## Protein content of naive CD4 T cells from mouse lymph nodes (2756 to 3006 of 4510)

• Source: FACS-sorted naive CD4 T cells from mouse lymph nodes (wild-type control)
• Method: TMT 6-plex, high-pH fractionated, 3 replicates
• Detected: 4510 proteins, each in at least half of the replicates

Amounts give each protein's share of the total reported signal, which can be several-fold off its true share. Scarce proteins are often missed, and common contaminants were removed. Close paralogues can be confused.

| Gene name | Name | Amount (ppm) |
| --- | --- | --- |
| Eipr1 | EARP and GARP complex-interacting protein 1 | 59 |
| Dph7 | Diphthine methyltransferase | 59 |
| Cwf19l2 | CWF19-like protein 2 | 59 |
| Flywch1 | FLYWCH-type zinc finger-containing protein 1 | 59 |
| Luc7l | Putative RNA-binding protein Luc7-like 1 | 59 |
| Rnpc3 | RNA-binding region-containing protein 3 | 59 |
| Med4 | Mediator of RNA polymerase II transcription subunit 4 | 59 |
| Ppie | Peptidyl-prolyl cis-trans isomerase E | 59 |
| Suz12 | Polycomb protein Suz12 | 59 |
| Tgfbr2 | TGF-beta receptor type-2 | 59 |
| Wdr81 | WD repeat-containing protein 81 | 59 |
| Snap47 | Synaptosomal-associated protein 47 | 58 |
| Oasl1 | 2'-5'-oligoadenylate synthase-like protein 1 | 58 |
| Adat3 | Probable inactive tRNA-specific adenosine deaminase-like protein 3 | 58 |
| Tsc22d4 | TSC22 domain family protein 4 | 58 |
| Slc12a6/Slc12a5 | Solute carrier family 12 member 6 | 58 |
| Q80WR5 | UPF0688 protein C1orf174 homolog | 58 |
| Hdac10 | Polyamine deacetylase HDAC10 | 58 |
| Ube2k | Ubiquitin-conjugating enzyme E2 K | 58 |
| Flad1 | FAD synthase | 58 |
| Cfap20 | Cilia- and flagella-associated protein 20 | 58 |
| Sash3 | SAM and SH3 domain-containing protein 3 | 58 |
| Kat8 | Histone acetyltransferase KAT8 | 57 |
| Eif2b5 | Translation initiation factor eIF2B subunit epsilon | 57 |
| Qtrt2 | Queuine tRNA-ribosyltransferase accessory subunit 2 | 57 |
| Atp6v1h | V-type proton ATPase subunit H | 57 |
| Nek7 | Serine/threonine-protein kinase Nek7 | 57 |
| Bpnt1 | 3'(2'),5'-bisphosphate nucleotidase 1 | 57 |
| Sgpl1 | Sphingosine-1-phosphate lyase 1 | 57 |
| Ppp1r10 | Serine/threonine-protein phosphatase 1 regulatory subunit 10 | 57 |
| Prkd3 | Serine/threonine-protein kinase D3 | 57 |
| Bltp1 | Bridge-like lipid transfer protein family member 1 | 57 |
| Crkl | Crk-like protein | 57 |
| Lrrc8a | Volume-regulated anion channel subunit LRRC8A | 57 |
| Fbxl8 | F-box/LRR-repeat protein 8 | 57 |
| Ubap2l | Ubiquitin-associated protein 2-like | 57 |
| Kmt5b | Histone-lysine N-methyltransferase KMT5B | 57 |
| Larp4b | La-related protein 4B | 57 |
| Kpna6 | Importin subunit alpha-7 | 57 |
| Znf526 | Zinc finger protein 526 | 57 |
| Wac | WW domain-containing adapter protein with coiled-coil | 57 |
| Exoc6 | Exocyst complex component 6 | 57 |
| Alad | Delta-aminolevulinic acid dehydratase | 57 |
| Atp8a1 | Phospholipid-transporting ATPase IA | 57 |
| Rfc3 | Replication factor C subunit 3 | 57 |
| Ints5 | Integrator complex subunit 5 | 57 |
| Cand2 | Cullin-associated NEDD8-dissociated protein 2 | 56 |
| Rpf1 | Ribosome production factor 1 | 56 |
| Ints9 | Integrator complex subunit 9 | 56 |
| Stk17b | Serine/threonine-protein kinase 17B | 56 |
| Cntrob | Centrobin | 56 |
| Ube4a | Ubiquitin conjugation factor E4 A | 56 |
| Tssc4 | U5 small nuclear ribonucleoprotein TSSC4 | 56 |
| Phf20l1 | PHD finger protein 20-like protein 1 | 56 |
| Med14 | Mediator of RNA polymerase II transcription subunit 14 | 56 |
| Adgre5 | Adhesion G protein-coupled receptor E5 | 56 |
| Sorl1 | Sortilin-related receptor | 56 |
| Rcor1 | REST corepressor 1 | 56 |
| Art2b/Art2a | T-cell ecto-ADP-ribosyltransferase 2 | 56 |
| Prpf38b | Pre-mRNA-splicing factor 38B | 56 |
| Vac14 | Protein VAC14 homolog | 56 |
| Taf2 | Transcription initiation factor TFIID subunit 2 | 56 |
| Riox2 | Ribosomal oxygenase 2 | 56 |
| Flot2 | Flotillin-2 | 56 |
| Dennd4c | DENN domain-containing protein 4C | 56 |
| Nnt | NAD(P) transhydrogenase, mitochondrial | 56 |
| Nelfcd | Negative elongation factor D | 56 |
| Rbbp7 | Histone-binding protein RBBP7 | 56 |
| Gramd4 | GRAM domain-containing protein 4 | 56 |
| Tmem109 | Voltage-gated monoatomic cation channel TMEM109 | 56 |
| Med24 | Mediator of RNA polymerase II transcription subunit 24 | 56 |
| Raf1 | RAF proto-oncogene serine/threonine-protein kinase | 56 |
| Mad2l1bp | MAD2L1-binding protein | 56 |
| Abhd12 | Lysophosphatidylserine lipase ABHD12 | 56 |
| Slc7a6os | Probable RNA polymerase II nuclear localization protein SLC7A6OS | 55 |
| Sema4a | Semaphorin-4A | 55 |
| Q8C5K5 | Uncharacterized protein CXorf38 homolog | 55 |
| Rnf114 | E3 ubiquitin-protein ligase RNF114 | 55 |
| Hspb1 | Heat shock protein beta-1 | 55 |
| Dhx33 | ATP-dependent RNA helicase DHX33 | 55 |
| Plekha2 | Pleckstrin homology domain-containing family A member 2 | 55 |
| B3galt6 | Beta-1,3-galactosyltransferase 6 | 55 |
| H1-3 | Histone H1.3 | 55 |
| Ctu1 | Cytoplasmic tRNA 2-thiolation protein 1 | 55 |
| Elp2 | Elongator complex protein 2 | 55 |
| Ppp2r5a | Serine/threonine-protein phosphatase 2A 56 kDa regulatory subunit alpha isoform | 55 |
| Vps50 | Syndetin | 55 |
| Thnsl2 | Threonine synthase-like 2 | 55 |
| Sun1 | SUN domain-containing protein 1 | 55 |
| Tsen54 | tRNA-splicing endonuclease subunit Sen54 | 55 |
| Wdr89 | WD repeat-containing protein 89 | 55 |
| Cwc15 | Spliceosome-associated protein CWC15 homolog | 55 |
| Ptgr3 | Prostaglandin reductase-3 | 54 |
| Cox6b1 | Cytochrome c oxidase subunit 6B1 | 54 |
| Dcun1d2 | DCN1-like protein 2 | 54 |
| Ccdc25 | Coiled-coil domain-containing protein 25 | 54 |
| Cars2 | Probable cysteine--tRNA ligase, mitochondrial | 54 |
| H2-Q8 | H-2 class I histocompatibility antigen, Q8 alpha chain | 54 |
| Rabl6 | Rab-like protein 6 | 54 |
| Fbxo45 | F-box/SPRY domain-containing protein 1 | 54 |
| Parvg | Gamma-parvin | 54 |
| Runx3/Runx2 | Runt-related transcription factor 3 | 54 |
| Taf1 | Transcription initiation factor TFIID subunit 1 | 54 |
| Slc28a2 | Sodium/nucleoside cotransporter 2 | 54 |
| Cdkn2aip | CDKN2A-interacting protein | 54 |
| Rif1 | Telomere-associated protein RIF1 | 54 |
| Med15 | Mediator of RNA polymerase II transcription subunit 15 | 54 |
| Eif3h | Eukaryotic translation initiation factor 3 subunit H | 54 |
| Ech1 | Delta(3,5)-Delta(2,4)-dienoyl-CoA isomerase, mitochondrial | 54 |
| Myo5a/Myo5b | Unconventional myosin-Va | 54 |
| Lef1 | Lymphoid enhancer-binding factor 1 | 54 |
| Ptcd3 | Small ribosomal subunit protein mS39 | 54 |
| Bud23 | 18S rRNA (guanine-N(7))-methyltransferase | 54 |
| Irf9 | Interferon regulatory factor 9 | 53 |
| Ppp1r3f | Protein phosphatase 1 regulatory subunit 3F | 53 |
| Grap | GRB2-related adapter protein | 53 |
| Ezh1 | Histone-lysine N-methyltransferase EZH1 | 53 |
| Psmd14 | 26S proteasome non-ATPase regulatory subunit 14 | 53 |
| Ovca2 | Esterase OVCA2 | 53 |
| Nrf1 | Nuclear respiratory factor 1 | 53 |
| Slain1 | SLAIN motif-containing protein 1 | 53 |
| Dhx34 | Probable ATP-dependent RNA helicase DHX34 | 53 |
| Ipo13 | Importin-13 | 53 |
| Ppp4r2 | Serine/threonine-protein phosphatase 4 regulatory subunit 2 | 53 |
| Lsg1 | Large subunit GTPase 1 homolog | 53 |
| Srsf5 | Serine/arginine-rich splicing factor 5 | 53 |
| Rlim | E3 ubiquitin-protein ligase RLIM | 53 |
| Psme3ip1 | PSME3-interacting protein | 53 |
| Zbtb1 | Zinc finger and BTB domain-containing protein 1 | 53 |
| Rpl21 | Large ribosomal subunit protein eL21 | 53 |
| Cog6 | Conserved oligomeric Golgi complex subunit 6 | 53 |
| Klhl25 | Kelch-like protein 25 | 53 |
| Rpl37 | Large ribosomal subunit protein eL37 | 53 |
| Uck1 | Uridine-cytidine kinase 1 | 53 |
| Trim27 | Zinc finger protein RFP | 53 |
| Znf740 | Zinc finger protein 740 | 53 |
| Trim11 | E3 ubiquitin-protein ligase TRIM11 | 53 |
| Cpt1a | Carnitine O-palmitoyltransferase 1, liver isoform | 53 |
| Ptcd2 | Pentatricopeptide repeat-containing protein 2, mitochondrial | 53 |
| Uri1 | Unconventional prefoldin RPB5 interactor | 53 |
| Celf2 | CUGBP Elav-like family member 2 | 53 |
| Abhd11 | sn-1-specific diacylglycerol lipase ABHD11 | 53 |
| Stim2 | Stromal interaction molecule 2 | 53 |
| Cd247 | T-cell surface glycoprotein CD3 zeta chain | 52 |
| Dgat1 | Diacylglycerol O-acyltransferase 1 | 52 |
| Nlrc3 | Protein NLRC3 | 52 |
| Cep57 | Centrosomal protein of 57 kDa | 52 |
| Trappc11 | Trafficking protein particle complex subunit 11 | 52 |
| Traf5 | TNF receptor-associated factor 5 | 52 |
| Hbs1l | HBS1-like protein | 52 |
| Casp6 | Caspase-6 | 52 |
| Col1a2 | Collagen alpha-2(I) chain | 52 |
| Chuk | Inhibitor of nuclear factor kappa-B kinase subunit alpha | 52 |
| Wdr24 | GATOR2 complex protein WDR24 | 52 |
| Ttc27 | Tetratricopeptide repeat protein 27 | 52 |
| Leng1 | Leukocyte receptor cluster member 1 homolog | 52 |
| Becn1 | Beclin-1 | 52 |
| Csnk1a1 | Casein kinase I isoform alpha | 52 |
| Dctn4 | Dynactin subunit 4 | 52 |
| Prp4k | Serine/threonine-protein kinase PRP4 homolog | 52 |
| Mapk11 | Mitogen-activated protein kinase 11 | 52 |
| Sp4 | Transcription factor Sp4 | 52 |
| Slc25a46 | Mitochondrial outer membrane protein SLC25A46 | 51 |
| Znf335 | Zinc finger protein 335 | 51 |
| Nagpa | N-acetylglucosamine-1-phosphodiester alpha-N-acetylglucosaminidase | 51 |
| Tmlhe | Trimethyllysine dioxygenase, mitochondrial | 51 |
| Mga | MAX gene-associated protein | 51 |
| Hgh1 | Protein HGH1 homolog | 51 |
| Focad | Focadhesin | 51 |
| Erc1 | ELKS/Rab6-interacting/CAST family member 1 | 51 |
| Rassf5 | Ras association domain-containing protein 5 | 51 |
| Amacr | Alpha-methylacyl-CoA racemase | 51 |
| Gga1 | ADP-ribosylation factor-binding protein GGA1 | 51 |
| Mtss1 | Protein MTSS 1 | 51 |
| Hdhd2 | Haloacid dehalogenase-like hydrolase domain-containing protein 2 | 51 |
| Crmp1 | Dihydropyrimidinase-related protein 1 | 50 |
| Pgls | 6-phosphogluconolactonase | 50 |
| Crat | Carnitine O-acetyltransferase | 50 |
| Man2a1 | Alpha-mannosidase 2 | 50 |
| Setd6 | N-lysine methyltransferase SETD6 | 50 |
| Ctps2 | CTP synthase 2 | 50 |
| Tmc8 | Transmembrane channel-like protein 8 | 50 |
| Cmtr2 | Cap-specific mRNA (nucleoside-2'-O-)-methyltransferase 2 | 50 |
| Ccdc6 | Coiled-coil domain-containing protein 6 | 50 |
| Slc25a42 | Mitochondrial coenzyme A transporter SLC25A42 | 50 |
| Mrpl18 | Large ribosomal subunit protein uL18m | 50 |
| Efhd2 | EF-hand domain-containing protein D2 | 50 |
| Ecsit | Evolutionarily conserved signaling intermediate in Toll pathway, mitochondrial | 50 |
| Gsk3a | Glycogen synthase kinase-3 alpha | 50 |
| Trim59 | Tripartite motif-containing protein 59 | 50 |
| Ubash3b | Ubiquitin-associated and SH3 domain-containing protein B | 50 |
| Dennd2d | DENN domain-containing protein 2D | 50 |
| Emc3 | ER membrane protein complex subunit 3 | 50 |
| Shmt1 | Serine hydroxymethyltransferase, cytosolic | 50 |
| Mrpl45 | Large ribosomal subunit protein mL45 | 50 |
| Bckdha | 2-oxoisovalerate dehydrogenase subunit alpha, mitochondrial | 50 |
| Cdk2 | Cyclin-dependent kinase 2 | 50 |
| Ldhd | Probable D-lactate dehydrogenase, mitochondrial | 49 |
| N4bp2l1 | NEDD4-binding protein 2-like 1 | 49 |
| Arl6ip4 | ADP-ribosylation factor-like protein 6-interacting protein 4 | 49 |
| Rtn4 | Reticulon-4 | 49 |
| Msl2 | E3 ubiquitin-protein ligase MSL2 | 49 |
| Mpi | Mannose-6-phosphate isomerase | 49 |
| Lztfl1 | Leucine zipper transcription factor-like protein 1 | 49 |
| Uprt | Uracil phosphoribosyltransferase homolog | 49 |
| Tbce | Tubulin-specific chaperone E | 49 |
| Tm9sf1 | Transmembrane 9 superfamily member 1 | 49 |
| Tbc1d13 | TBC1 domain family member 13 | 49 |
| Snx3 | Sorting nexin-3 | 49 |
| Ddx11 | ATP-dependent DNA helicase DDX11 | 49 |
| Csnk1g1/Csnk1g2 | Casein kinase I isoform gamma-1 | 49 |
| Ankle2 | Ankyrin repeat and LEM domain-containing protein 2 | 49 |
| Stk26 | Serine/threonine-protein kinase 26 | 49 |
| Stxbp5 | Syntaxin-binding protein 5 | 49 |
| Nup35 | Nucleoporin NUP35 | 48 |
| Sfswap | Splicing factor, suppressor of white-apricot homolog | 48 |
| Brms1l | Breast cancer metastasis-suppressor 1-like protein | 48 |
| Ndufaf3 | NADH dehydrogenase [ubiquinone] 1 alpha subcomplex assembly factor 3 | 48 |
| Pdxdc1 | Pyridoxal-dependent decarboxylase domain-containing protein 1 | 48 |
| Kctd12 | BTB/POZ domain-containing protein KCTD12 | 48 |
| Acadsb | Short/branched chain specific acyl-CoA dehydrogenase, mitochondrial | 48 |
| Dennd1b | DENN domain-containing protein 1B | 48 |
| Crtc3 | CREB-regulated transcription coactivator 3 | 48 |
| Gaa | Lysosomal alpha-glucosidase | 48 |
| Pfkm | ATP-dependent 6-phosphofructokinase, muscle type | 48 |
| Tesc | Calcineurin B homologous protein 3 | 48 |
| Nudt14 | Uridine diphosphate glucose pyrophosphatase NUDT14 | 48 |
| Tor2a | Torsin-2A | 48 |
| Mrpl3 | Large ribosomal subunit protein uL3m | 48 |
| Acad8 | Isobutyryl-CoA dehydrogenase, mitochondrial | 48 |
| Pars2 | Probable proline--tRNA ligase, mitochondrial | 48 |
| Kmt5c | Histone-lysine N-methyltransferase KMT5C | 48 |
| Atxn1l | Ataxin-1-like | 48 |
| Rcc1 | Regulator of chromosome condensation | 48 |
| Mfn1 | Mitofusin-1 | 48 |
| Strn3 | Striatin-3 | 48 |
| Spast | Spastin | 48 |
| Trmt5 | tRNA (guanine(37)-N(1))-methyltransferase | 48 |
| Smpd2 | Sphingomyelin phosphodiesterase 2 | 48 |
| Dlg3 | Disks large homolog 3 | 47 |
| Cyp2s1 | Cytochrome P450 2S1 | 47 |
| Slc25a24 | Mitochondrial adenyl nucleotide antiporter SLC25A24 | 47 |
| Slc25a45 | Solute carrier family 25 member 45 | 47 |
| Ppa2 | Inorganic pyrophosphatase 2, mitochondrial | 47 |
| Ppp3ca | Protein phosphatase 3 catalytic subunit alpha | 47 |
| Ppp2r2d | Serine/threonine-protein phosphatase 2A 55 kDa regulatory subunit B delta isoform | 47 |
| Nfx1 | Transcriptional repressor NF-X1 | 47 |
| Casc3 | Protein CASC3 | 47 |
| Tbl1xr1 | F-box-like/WD repeat-containing protein TBL1XR1 | 47 |
| Mcat | Malonyl-CoA-acyl carrier protein transacylase, mitochondrial | 47 |
| Ppp1r8 | Nuclear inhibitor of protein phosphatase 1 | 47 |